**LOC107894049, Succinate--CoA ligase [ADP-forming] subunit alpha, mitochondrial, Gossypium hirsutum [A0A1U8IFW4]**

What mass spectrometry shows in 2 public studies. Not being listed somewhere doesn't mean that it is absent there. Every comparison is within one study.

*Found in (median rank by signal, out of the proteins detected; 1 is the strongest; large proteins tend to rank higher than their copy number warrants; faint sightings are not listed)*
  mature pollen: no. 690 of 4400 (1 study)
  pollen, tetrad stage: no. 700 of 4400 (1 study)
  pollen: no. 380 of 810 (1 study)
  pollen, uninucleate microspore stage: no. 1000 of 4400 (1 study)
  pollen, binucleate microspore stage: no. 1200 of 4500 (1 study)
  anther: no. 1100 of 3100 (1 study)
  leaf: no. 2100 of 3000 (1 study)